Title: PIM1 proximity labeling with TurboID in human HBL1 diffuse large B-cell lymphoma cells

PIM1 is an oncogenic serine/threonine kinase that has been linked to transcription and RNA processing in diffuse large B-cell lymphoma. To find proteins near PIM1, HBL1 lymphoma cells lacking endogenous PIM1 were made to express the promiscuous biotin ligase TurboID fused to PIM1. Biotinylated proteins were captured on streptavidin beads and compared with captures from cells expressing TurboID alone, which mark background labeling.

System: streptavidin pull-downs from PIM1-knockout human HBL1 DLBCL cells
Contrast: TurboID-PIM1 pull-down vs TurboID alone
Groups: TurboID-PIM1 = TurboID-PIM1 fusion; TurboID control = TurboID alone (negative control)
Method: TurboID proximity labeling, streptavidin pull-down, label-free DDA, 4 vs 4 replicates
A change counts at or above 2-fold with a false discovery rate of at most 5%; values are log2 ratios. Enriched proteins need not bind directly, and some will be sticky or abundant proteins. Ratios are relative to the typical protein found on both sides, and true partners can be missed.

Of 166 proteins tested, 3 were enriched.

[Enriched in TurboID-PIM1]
Gene name	Log2 ratio	Replicates agreeing
EDC3	+2.0	4/4
IFI16	+1.0	4/4

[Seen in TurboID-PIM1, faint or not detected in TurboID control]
Gene	Replicates detected
PIM1	4/4

PIM1 itself was detected only in the fusion captures, as expected for the bait. Also enriched were EDC3, a cofactor of mRNA decapping and decay, which fits the proposed link between PIM1 and RNA metabolism, and IFI16, a nuclear DNA-sensing protein. Proximity labeling marks proteins within a few nanometres of the bait and does not show direct binding.